**T19C3.3 Uncharacterized protein T19C3.3, Caenorhabditis elegans**

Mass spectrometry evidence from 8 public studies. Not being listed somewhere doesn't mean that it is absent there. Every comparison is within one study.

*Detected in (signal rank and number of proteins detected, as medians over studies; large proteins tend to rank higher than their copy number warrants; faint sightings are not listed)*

larva: no. 1200 of 3300 (1 study)
young adult: no. 2100 of 5400 (1 study)
dauer larva: no. 1800 of 3100 (1 study)
whole organism: no. 1900 of 3200 (2 studies, 1300 to 2400)
whole body: no. 2800 of 5100 (3 studies, 1900 to 3200)

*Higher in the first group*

added Hsp17 vs no added chaperone, in soluble fraction of lysate from non-synchronized hsp-17 deletion Caenorhabditis elegans heated at 37 °C: 1.6x (n=4)
day 5 vs day 1 of adulthood, wild type, in whole adult C. elegans worms: 2.4x (n=4)
daf-2(e1370) vs wild type, both at day 15 of adulthood, in whole adult C. elegans worms: 2.2x (n=4)

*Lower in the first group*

rpn-6 RNAi vs empty vector RNAi, in whole day 5 adult Caenorhabditis elegans worms: quantified only in Vector RNAi (n=3)